== Oryctolagus cuniculus PRDX6 (Peroxiredoxin 6) [G1T8Z0] ==

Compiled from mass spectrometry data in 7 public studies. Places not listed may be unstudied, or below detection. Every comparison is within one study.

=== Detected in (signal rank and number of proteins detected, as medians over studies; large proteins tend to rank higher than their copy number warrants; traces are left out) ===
* liver; rank 46 of 800 (3 studies, 29 to 260)
* heart left ventricle; rank 140 of 4300 (1 study)
* seminal plasma; rank 59 of 460 (1 study)
* liver (Oryctolagus cuniculus with Rabbit haemorrhagic disease virus); rank 170 of 1200 (1 study)

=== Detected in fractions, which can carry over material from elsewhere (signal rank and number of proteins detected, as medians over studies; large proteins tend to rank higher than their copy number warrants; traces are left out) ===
* sperm, membranes; rank 110 of 680 (1 study)
* brain, extracellular vesicles; rank 220 of 1600 (1 study)

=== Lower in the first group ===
* serum of New Zealand rabbits depleted of albumin and IgG | 6 weeks after Schistosoma japonicum infection vs before infection | 3.4× (n=3, technical repeats)